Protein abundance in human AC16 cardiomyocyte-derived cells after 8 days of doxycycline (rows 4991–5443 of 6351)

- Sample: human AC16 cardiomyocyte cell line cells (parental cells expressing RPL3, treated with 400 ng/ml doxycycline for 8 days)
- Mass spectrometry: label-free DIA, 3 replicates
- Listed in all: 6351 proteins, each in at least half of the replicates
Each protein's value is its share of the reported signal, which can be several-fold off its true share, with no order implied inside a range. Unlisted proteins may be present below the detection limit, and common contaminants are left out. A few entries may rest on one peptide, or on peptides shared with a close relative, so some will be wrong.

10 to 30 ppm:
AASS (Alpha-aminoadipic semialdehyde synthase, mitochondrial); ABT1 (Activator of basal transcription 1); ARSA (Arylsulfatase A); ARSB (Arylsulfatase B); ATG13 (Autophagy-related protein 13); ATG16L1 (Autophagy-related protein 16-1); B3GLCT (Beta-1,3-glucosyltransferase); BCL2L12 (Bcl-2-like protein 12); BCR (Breakpoint cluster region protein); BECN1 (Beclin-1); BRPF1 (Peregrin).
C15orf40 (UPF0235 protein C15orf40); C17orf75 (Protein Njmu-R1); C5orf24 (UPF0461 protein C5orf24); C6orf120 (UPF0669 protein C6orf120); CCDC91 (Coiled-coil domain-containing protein 91); CCM2 (Cerebral cavernous malformations 2 protein); CCNC (Cyclin-C); CDC42SE1 (CDC42 small effector protein 1); CEP131 (Centrosomal protein of 131 kDa); CIZ1 (Cip1-interacting zinc finger protein); COX15 (Heme A synthase COX15).
COX19 (Cytochrome c oxidase assembly protein COX19); CREBBP (CREB-binding protein); CTDSPL2 (CTD small phosphatase-like protein 2); CTU1 (Cytoplasmic tRNA 2-thiolation protein 1); CYB561D2 (Transmembrane reductase CYB561D2); CYLD (Ubiquitin carboxyl-terminal hydrolase CYLD); DCAF16 (DDB1- and CUL4-associated factor 16); DDX31 (ATP-dependent DNA helicase DDX31); DGKA (Diacylglycerol kinase alpha); DNAJB14 (DnaJ homolog subfamily B member 14); DVL3 (Segment polarity protein dishevelled homolog DVL-3).
EDEM3 (ER degradation-enhancing alpha-mannosidase-like protein 3); EEF1AKMT1 (EEF1A lysine methyltransferase 1); EFR3A (Protein EFR3 homolog A); ELP5 (Elongator complex protein 5); EML3 (Echinoderm microtubule-associated protein-like 3); EOGT (EGF domain-specific O-linked N-acetylglucosamine transferase); ETV6 (Transcription factor ETV6); FAM118B (Protein FAM118B); FOXRED1 (FAD-dependent oxidoreductase domain-containing protein 1); GGT7 (Glutathione hydrolase 7); GLT8D1 (Glycosyltransferase 8 domain-containing protein 1).
GON7 (EKC/KEOPS complex subunit GON7); GPR108 (Protein GPR108); GPR180 (Integral membrane protein GPR180); GSTCD (Glutathione S-transferase C-terminal domain-containing protein); GTPBP10 (GTP-binding protein 10); HDGFL3 (Hepatoma-derived growth factor-related protein 3); HELZ2 (3'-5' exoribonuclease HELZ2); HFE (Hereditary hemochromatosis protein); HSD17B11 (Estradiol 17-beta-dehydrogenase 11); IFRD1 (Interferon-related developmental regulator 1); INTS9 (Integrator complex subunit 9).
IRF2BPL (Probable E3 ubiquitin-protein ligase IRF2BPL); ITFG2 (KICSTOR complex protein ITFG2); ITGB5 (Integrin beta-5); KAT8 (Histone acetyltransferase KAT8); KATNB1 (Katanin p80 WD40 repeat-containing subunit B1); KDM1B (Lysine-specific histone demethylase 2); KDM4B (Lysine-specific demethylase 4B); KHDC4 (KH homology domain-containing protein 4); KPTN (KICSTOR complex protein kaptin); LDLRAP1 (Low density lipoprotein receptor adapter protein 1); LRRC14 (Leucine-rich repeat-containing protein 14).
MAN1A1 (Mannosyl-oligosaccharide 1,2-alpha-mannosidase IA); MINK1 (Misshapen-like kinase 1); MLST8 (Target of rapamycin complex subunit LST8); MRPS26 (Small ribosomal subunit protein mS26); MTCL1 (Microtubule cross-linking factor 1); NCOR1 (Nuclear receptor corepressor 1); NES (Nestin); NSD3 (Histone-lysine N-methyltransferase NSD3); NUDT16 (U8 snoRNA-decapping enzyme); OCLN (Occludin); OSBPL2 (Oxysterol-binding protein-related protein 2).
OSTM1 (Osteopetrosis-associated transmembrane protein 1); PCIF1 (mRNA (2'-O-methyladenosine-N(6)-)-methyltransferase); PHC3 (Polyhomeotic-like protein 3); PIAS1 (E3 SUMO-protein ligase PIAS1); PKHD1L1 (Fibrocystin-L); POM121 (Nuclear envelope pore membrane protein POM 121); POP4 (Ribonuclease P protein subunit p29); PPP1R12C (Protein phosphatase 1 regulatory subunit 12C); PPP1R21 (Protein phosphatase 1 regulatory subunit 21); PRADC1 (Protease-associated domain-containing protein 1); PSRC1 (Proline/serine-rich coiled-coil protein 1).
PTAR1 (Protein prenyltransferase alpha subunit repeat-containing protein 1); PTEN (Phosphatidylinositol 3,4,5-trisphosphate 3-phosphatase and dual-specificity protein phosphatase PTEN); PTPMT1 (Phosphatidylglycerophosphatase and protein-tyrosine phosphatase 1); PTPRA (Receptor-type tyrosine-protein phosphatase alpha); PTPRK (Receptor-type tyrosine-protein phosphatase kappa); RAB31 (Ras-related protein Rab-31); RABGAP1L (Rab GTPase-activating protein 1-like); RANBP10 (Ran-binding protein 10); RBM33 (RNA-binding protein 33); RILPL1 (RILP-like protein 1); RPRD1A (Regulation of nuclear pre-mRNA domain-containing protein 1A).
SAMD4B (Protein Smaug homolog 2); SASH1 (SAM and SH3 domain-containing protein 1); SCFD2 (Sec1 family domain-containing protein 2); SCRN3 (Secernin-3); SEC14L2 (SEC14-like protein 2); SESTD1 (SEC14 domain and spectrin repeat-containing protein 1); SETD1A (Histone-lysine N-methyltransferase SETD1A); SLC25A20 (Mitochondrial carnitine/acylcarnitine carrier protein); SMIM7 (Small integral membrane protein 7); SNRNP27 (U4/U6.U5 small nuclear ribonucleoprotein 27 kDa protein); SSBP2 (Single-stranded DNA-binding protein 2).
STARD13 (StAR-related lipid transfer protein 13); STC2 (Stanniocalcin-2); TAF5 (Transcription initiation factor TFIID subunit 5); TAF9B (Transcription initiation factor TFIID subunit 9B); TANGO6 (Transport and Golgi organization protein 6 homolog); TAOK2 (Serine/threonine-protein kinase TAO2); TDRKH (Tudor and KH domain-containing protein); TGS1 (Trimethylguanosine synthase); TKFC (Triokinase/FMN cyclase); TLK1 (Serine/threonine-protein kinase tousled-like 1); TMEM200B (Transmembrane protein 200B).
TMEM59 (Transmembrane protein 59); TMEM70 (Transmembrane protein 70, mitochondrial); TMEM9 (Proton-transporting V-type ATPase complex assembly regulator TMEM9); TOPBP1 (DNA topoisomerase 2-binding protein 1); TST (Thiosulfate sulfurtransferase); TTC33 (Tetratricopeptide repeat protein 33); TUBGCP3 (Gamma-tubulin complex component 3); TXNDC15 (Thioredoxin domain-containing protein 15); UMAD1 (UBAP1-MVB12-associated (UMA)-domain containing protein 1); UTP23 (rRNA-processing protein UTP23 homolog); VANGL1 (Vang-like protein 1).
VMA22 (Vacuolar ATPase assembly protein VMA22); VPS33B (Vacuolar protein sorting-associated protein 33B); VPS36 (Vacuolar protein-sorting-associated protein 36); VPS39 (Vam6/Vps39-like protein); WDR59 (GATOR2 complex protein WDR59); WDR91 (WD repeat-containing protein 91); XIAP (E3 ubiquitin-protein ligase XIAP); XXYLT1 (Xyloside xylosyltransferase 1); YEATS4 (YEATS domain-containing protein 4); YJU2 (Splicing factor YJU2); ZC3H13 (Zinc finger CCCH domain-containing protein 13).
ZCCHC10 (Zinc finger CCHC domain-containing protein 10); ZEB2 (Zinc finger E-box-binding homeobox 2); ZNF346 (Zinc finger protein 346).

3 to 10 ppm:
ACSF3 (Malonate--CoA ligase ACSF3, mitochondrial); ACSL1 (Long-chain-fatty-acid--CoA ligase 1); ACTN2 (Alpha-actinin-2); ACTR6 (Actin-related protein 6); AFF4 (AF4/FMR2 family member 4); AFG2A (ATPase family gene 2 protein homolog A); AGPAT5 (1-acyl-sn-glycerol-3-phosphate acyltransferase epsilon); AKAP1 (A-kinase anchor protein 1, mitochondrial); ALKBH2 (DNA oxidative demethylase ALKBH2); AMDHD2 (N-acetylglucosamine-6-phosphate deacetylase); ANKRD54 (Ankyrin repeat domain-containing protein 54); ANKS1A (Ankyrin repeat and SAM domain-containing protein 1A); AP3M2 (AP-3 complex subunit mu-2); APOE (Apolipoprotein E); ARHGAP12 (Rho GTPase-activating protein 12).
ARHGEF12 (Rho guanine nucleotide exchange factor 12); ARID1B (AT-rich interactive domain-containing protein 1B); ARL15 (ADP-ribosylation factor-like protein 15); ARMCX1 (Armadillo repeat-containing X-linked protein 1); ARNT (Aryl hydrocarbon receptor nuclear translocator); ARV1 (Protein ARV1); ASMTL (Probable bifunctional dTTP/UTP pyrophosphatase/methyltransferase protein); ATF2 (Cyclic AMP-dependent transcription factor ATF-2); ATF7IP (Activating transcription factor 7-interacting protein 1); ATRN (Attractin); B4GAT1 (Beta-1,4-glucuronyltransferase 1); BAZ2A (Bromodomain adjacent to zinc finger domain protein 2A); BLOC1S3 (Biogenesis of lysosome-related organelles complex 1 subunit 3); BNIP2 (BCL2/adenovirus E1B 19 kDa protein-interacting protein 2); BORCS7 (BLOC-1-related complex subunit 7).
BRD7 (Bromodomain-containing protein 7); BRI3 (Membrane protein BRI3); BTN2A1 (Butyrophilin subfamily 2 member A1); C19orf47 (Uncharacterized protein C19orf47); C7orf25 (UPF0415 protein C7orf25); CACTIN (Splicing factor Cactin); CALHM5 (Calcium homeostasis modulator protein 5); CAMK1 (Calcium/calmodulin-dependent protein kinase type 1); CASP10 (Caspase-10); CC2D1B (Coiled-coil and C2 domain-containing protein 1B); CCDC174 (Coiled-coil domain-containing protein 174); CCDC80 (Coiled-coil domain-containing protein 80); CCNB2 (G2/mitotic-specific cyclin-B2); CCNT1 (Cyclin-T1); CDCA7 (Cell division cycle-associated protein 7).
CDK2AP1 (Cyclin-dependent kinase 2-associated protein 1); CENPK (Centromere protein K); CENPT (Centromere protein T); CENPV (Centromere protein V); CEP44 (Centrosomal protein of 44 kDa); CHCHD4 (Mitochondrial intermembrane space import and assembly protein 40); CHD1L (Chromodomain-helicase-DNA-binding protein 1-like); CHML (Rab proteins geranylgeranyltransferase component A 2); CHPF2 (Chondroitin sulfate glucuronyltransferase); CLEC16A (Protein CLEC16A); CLEC2B (C-type lectin domain family 2 member B); CNNM3 (Metal transporter CNNM3); COG8 (Conserved oligomeric Golgi complex subunit 8); COQ5 (2-methoxy-6-polyprenyl-1,4-benzoquinol methylase, mitochondrial); COQ7 (NADPH-dependent 3-demethoxyubiquinone 3-hydroxylase, mitochondrial).
CRABP2 (Cellular retinoic acid-binding protein 2); CRELD1 (Protein disulfide isomerase CRELD1); CRYBG3 (Very large A-kinase anchor protein); CTIF (CBP80/20-dependent translation initiation factor); CUEDC1 (CUE domain-containing protein 1); DCAF6 (DDB1- and CUL4-associated factor 6); DCP1B (mRNA-decapping enzyme 1B); DHX33 (ATP-dependent RNA helicase DHX33); DHX34 (Probable ATP-dependent RNA helicase DHX34); DICER1 (Endoribonuclease Dicer); DIPK2A (Divergent protein kinase domain 2A); DOCK1 (Dedicator of cytokinesis protein 1); DOK1 (Docking protein 1); DOP1B (Protein DOP1B); DPAGT1 (UDP-N-acetylglucosamine--dolichyl-phosphate N-acetylglucosaminephosphotransferase).
DPH3 (Diphthamide biosynthesis protein 3); DROSHA (Ribonuclease 3); DSE (Dermatan-sulfate epimerase); DUS1L (tRNA-dihydrouridine(16/17) synthase [NAD(P)(+)]-like); DYNC2I2 (Cytoplasmic dynein 2 intermediate chain 2); EBAG9 (Receptor-binding cancer antigen expressed on SiSo cells); EIF2AK4 (eIF-2-alpha kinase GCN2); EIF5A2 (Eukaryotic translation initiation factor 5A-2); ENDOD1 (Endonuclease domain-containing 1 protein); ENPP1 (Ectonucleotide pyrophosphatase/phosphodiesterase family member 1); EPC2 (Enhancer of polycomb homolog 2); ERCC4 (DNA repair endonuclease XPF); ESCO2 (N-acetyltransferase ESCO2); EXT2 (Exostosin-2); FAM120C (Constitutive coactivator of PPAR-gamma-like protein 2).
FAM219A (Protein FAM219A); FAM8A1 (Protein FAM8A1); FARP1 (FERM, ARHGEF and pleckstrin domain-containing protein 1); FCHO2 (F-BAR domain only protein 2); FMNL3 (Formin-like protein 3); FOXJ2 (Forkhead box protein J2); FOXRED2 (FAD-dependent oxidoreductase domain-containing protein 2); FSAF1 (40S small subunit processome assembly factor 1); FYCO1 (FYVE and coiled-coil domain-containing protein 1); GCAT (2-amino-3-ketobutyrate coenzyme A ligase, mitochondrial); GFER (FAD-linked sulfhydryl oxidase ALR); GFM2 (Ribosome-releasing factor 2, mitochondrial); GGPS1 (Geranylgeranyl pyrophosphate synthase); GOLGA4 (Golgin subfamily A member 4); GORASP1 (Golgi reassembly-stacking protein 1).
GPAT2 (Glycerol-3-phosphate acyltransferase 2, mitochondrial); GTPBP2 (GTP-binding protein 2); GUF1 (Translation factor GUF1, mitochondrial); HACD1 (Very-long-chain (3R)-3-hydroxyacyl-CoA dehydratase 1); HACL1 (2-hydroxyacyl-CoA lyase 1); HASPIN (Serine/threonine-protein kinase haspin); HDAC6 (Protein deacetylase HDAC6); HERC2 (E3 ubiquitin-protein ligase HERC2); HJURP (Holliday junction recognition protein); HLCS (Biotin--protein ligase); HMCES (Abasic site processing protein HMCES); HPS6 (BLOC-2 complex member HPS6); HYCC1 (Hyccin); ING1 (Inhibitor of growth protein 1); INO80E (INO80 complex subunit E).
INTS12 (Integrator complex subunit 12); IRS2 (Insulin receptor substrate 2); JAZF1 (Juxtaposed with another zinc finger protein 1); KCTD10 (BTB/POZ domain-containing adapter for CUL3-mediated RhoA degradation protein 3); KCTD2 (BTB/POZ domain-containing protein KCTD2); KCTD9 (BTB/POZ domain-containing protein KCTD9); KIF18A (Kinesin-like protein KIF18A); KLHL11 (Kelch-like protein 11); KXD1 (KxDL motif-containing protein 1); LIG4 (DNA ligase 4); LPCAT4 (Lysophospholipid acyltransferase LPCAT4); LRIF1 (Ligand-dependent nuclear receptor-interacting factor 1); LRRC8C (Volume-regulated anion channel subunit LRRC8C); LZTR1 (Leucine-zipper-like transcriptional regulator 1); MAGED1 (Melanoma-associated antigen D1).
MAP2K7 (Dual specificity mitogen-activated protein kinase kinase 7); MAP3K21 (Mitogen-activated protein kinase kinase kinase 21); MAX (Protein max); MBNL2 (Muscleblind-like protein 2); MCM10 (Protein MCM10 homolog); MED7 (Mediator of RNA polymerase II transcription subunit 7); METTL2A/METTL2B (tRNA N(3)-cytidine methyltransferase METTL2A); MGRN1/RNF157 (E3 ubiquitin-protein ligase MGRN1); MIDEAS (Mitotic deacetylase-associated SANT domain protein); MIEF1 (Mitochondrial dynamics protein MIEF1); MIS12 (Protein MIS12 homolog); MPV17L2 (Mpv17-like protein 2); MRPL33 (Large ribosomal subunit protein bL33m); MRPS24 (Small ribosomal subunit protein uS3m); MRPS5 (Small ribosomal subunit protein uS5m).
MRTFA (Myocardin-related transcription factor A); MSH3 (DNA mismatch repair protein Msh3); MTARC2 (Mitochondrial amidoxime reducing component 2); MTCL2 (Microtubule cross-linking factor 2); MYD88 (Myeloid differentiation primary response protein MyD88); NAA38 (N-alpha-acetyltransferase 38, NatC auxiliary subunit); NADK (NAD kinase); NAGA (Alpha-N-acetylgalactosaminidase); NAT1 (Arylamine N-acetyltransferase 1); NDOR1 (NADPH-dependent diflavin oxidoreductase 1); NECTIN3 (Nectin-3); NEPRO (Nucleolus and neural progenitor protein); NHSL3 (NHS-like protein 3); NME3 (Nucleoside diphosphate kinase 3); NOMO2/NOMO3 (BOS complex subunit NOMO2).
NUB1 (NEDD8 ultimate buster 1); NUDT15 (Nucleotide triphosphate diphosphatase NUDT15); OAS3 (2'-5'-oligoadenylate synthase 3); OBSL1 (Obscurin-like protein 1); OIP5 (Protein Mis18-beta); ORMDL3 (ORM1-like protein 3); PANX1 (Pannexin-1); PARG (Poly(ADP-ribose) glycohydrolase); PARP10 (Protein mono-ADP-ribosyltransferase PARP10); PBX2 (Pre-B-cell leukemia transcription factor 2); PCF11 (Pre-mRNA cleavage complex 2 protein Pcf11); PGM2L1 (Glucose 1,6-bisphosphate synthase); PHF10 (PHD finger protein 10); PIK3CB (Phosphatidylinositol 4,5-bisphosphate 3-kinase catalytic subunit beta isoform); PIK3R1 (Phosphatidylinositol 3-kinase regulatory subunit alpha).
PIP4P2 (Type 2 phosphatidylinositol 4,5-bisphosphate 4-phosphatase); PKMYT1 (Membrane-associated tyrosine- and threonine-specific cdc2-inhibitory kinase); PLD2 (Phospholipase D2); PLEKHA2 (Pleckstrin homology domain-containing family A member 2); PLEKHA5 (Pleckstrin homology domain-containing family A member 5); PLPP1 (Phospholipid phosphatase 1); PLPP2 (Phospholipid phosphatase 2); PMM1 (Phosphomannomutase 1); PMS2 (Mismatch repair endonuclease PMS2); PNMA1 (Paraneoplastic antigen Ma1); PNPLA2 (Patatin-like phospholipase domain-containing protein 2); POGK (Pogo transposable element with KRAB domain); POLB (DNA polymerase beta); POP5 (Ribonuclease P/MRP protein subunit POP5); PPDPF (Pancreatic progenitor cell differentiation and proliferation factor).
PPP6R2 (Serine/threonine-protein phosphatase 6 regulatory subunit 2); PRMT7 (Protein arginine N-methyltransferase 7); PSMB9 (Proteasome subunit beta type-9); PSMG4 (Proteasome assembly chaperone 4); PTPN9 (Tyrosine-protein phosphatase non-receptor type 9); PTPRG (Receptor-type tyrosine-protein phosphatase gamma); RAB43 (Ras-related protein Rab-43); RAB9B (Ras-related protein Rab-9B); RAD51 (DNA repair protein RAD51 homolog 1); RALGPS2 (Ras-specific guanine nucleotide-releasing factor RalGPS2); RBM23 (Probable RNA-binding protein 23); RBM6 (RNA-binding protein 6); RETSAT (All-trans-retinol 13,14-reductase); RIN1 (Ras and Rab interactor 1); RIOK3 (Serine/threonine-protein kinase RIO3).
RNASEH2B (Ribonuclease H2 subunit B); RNF14 (E3 ubiquitin-protein ligase RNF14); RNF168 (E3 ubiquitin-protein ligase RNF168); ROBO1 (Roundabout homolog 1); RRM2B (Ribonucleoside-diphosphate reductase subunit M2 B); RSBN1L (Lysine-specific demethylase RSBN1L); RSPRY1 (RING finger and SPRY domain-containing protein 1); RSRC1 (Serine/Arginine-related protein 53); RUSF1 (RUS family member 1); SAMD1 (Sterile alpha motif domain-containing protein 1); SARM1 (NAD(+) hydrolase SARM1); SCLY (Selenocysteine lyase); SDSL (Serine dehydratase-like); SEMA7A (Semaphorin-7A); SETDB1 (Histone-lysine N-methyltransferase SETDB1).
SHROOM1 (Protein Shroom1); SIRT5 (NAD-dependent protein deacylase sirtuin-5, mitochondrial); SLC22A4 (Solute carrier family 22 member 4); SLC25A44 (Solute carrier family 25 member 44); SLC30A6 (Zinc transporter 6); SLC35A1 (CMP-sialic acid transporter); SLC35B3 (Adenosine 3'-phospho 5'-phosphosulfate transporter 2); SLC37A3 (Sugar phosphate exchanger 3); SLC39A10 (Zinc transporter ZIP10); SLC4A2 (Anion exchange protein 2); SLC6A9 (Sodium- and chloride-dependent glycine transporter 1); SLC7A11 (Cystine/glutamate transporter); SMG1 (Serine/threonine-protein kinase SMG1); SMPDL3A (Cyclic GMP-AMP phosphodiesterase SMPDL3A); SMURF2 (E3 ubiquitin-protein ligase SMURF2).
SNX11 (Sorting nexin-11); SNX7 (Sorting nexin-7); SORT1 (Sortilin); SPAST (Spastin); SPEN (Msx2-interacting protein); SPINDOC (Spindlin interactor and repressor of chromatin-binding protein); SRC (Proto-oncogene tyrosine-protein kinase Src); STAMBPL1 (AMSH-like protease); STXBP5 (Syntaxin-binding protein 5); SUDS3 (Sin3 histone deacetylase corepressor complex component SDS3); SYF2 (Pre-mRNA-splicing factor SYF2); TAB2 (TGF-beta-activated kinase 1 and MAP3K7-binding protein 2); TAF1 (Transcription initiation factor TFIID subunit 1); TASOR (Protein TASOR); TBC1D20 (TBC1 domain family member 20).
TBC1D22A (TBC1 domain family member 22A); TENM3 (Teneurin-3); TGFBI (Transforming growth factor-beta-induced protein ig-h3); THADA (tRNA (32-2'-O)-methyltransferase regulator THADA); TLE3 (Transducin-like enhancer protein 3); TLE4 (Transducin-like enhancer protein 4); TLE5 (TLE family member 5); TMED8 (Protein TMED8); TMEM128 (Transmembrane protein 128); TMEM160 (Transmembrane protein 160); TNFRSF10D (Tumor necrosis factor receptor superfamily member 10D); TRAPPC12 (Trafficking protein particle complex subunit 12); TRAPPC6B (Trafficking protein particle complex subunit 6B); TRAPPC8 (Trafficking protein particle complex subunit 8); TRIM21 (E3 ubiquitin-protein ligase TRIM21).
TRIM24 (Transcription intermediary factor 1-alpha); TRIM27 (Zinc finger protein RFP); TRIM38 (E3 ubiquitin-protein ligase TRIM38); TRIM44 (Tripartite motif-containing protein 44); TSC2 (Tuberin); TTC39B (Tetratricopeptide repeat protein 39B); TTF2 (Transcription termination factor 2); TUBGCP4 (Gamma-tubulin complex component 4); TUT1 (Speckle targeted PIP5K1A-regulated poly(A) polymerase); TUT4 (Terminal uridylyltransferase 4); TYW1/TYW1B (S-adenosyl-L-methionine-dependent tRNA 4-demethylwyosine synthase TYW1); UBE2E3 (Ubiquitin-conjugating enzyme E2 E3); UBE3B (Ubiquitin-protein ligase E3B); UQCC4 (Ubiquinol-cytochrome c reductase complex assembly factor 4); USF2 (Upstream stimulatory factor 2).
USP25 (Ubiquitin carboxyl-terminal hydrolase 25); VGLL3 (Transcription cofactor vestigial-like protein 3); VPS13C (Intermembrane lipid transfer protein VPS13C); WDR62 (WD repeat-containing protein 62); WDR7 (WD repeat-containing protein 7); WHR1 (Winged helix repair factor 1); WIPF2 (WAS/WASL-interacting protein family member 2); WWTR1 (WW domain-containing transcription regulator protein 1); ZBTB21 (Zinc finger and BTB domain-containing protein 21); ZCCHC9 (Zinc finger CCHC domain-containing protein 9); ZCRB1 (Zinc finger CCHC-type and RNA-binding motif-containing protein 1); ZER1 (Protein zer-1 homolog); ZFAND3 (AN1-type zinc finger protein 3); ZFAND5 (AN1-type zinc finger protein 5); ZFYVE21 (Zinc finger FYVE domain-containing protein 21).
ZHX1 (Zinc fingers and homeoboxes protein 1); ZNF24 (Zinc finger protein 24); ZNF281 (Zinc finger protein 281); ZNF592 (Zinc finger protein 592); ZNF768 (Zinc finger protein 768); ZNF830 (Zinc finger protein 830); ZNHIT2 (Zinc finger HIT domain-containing protein 2).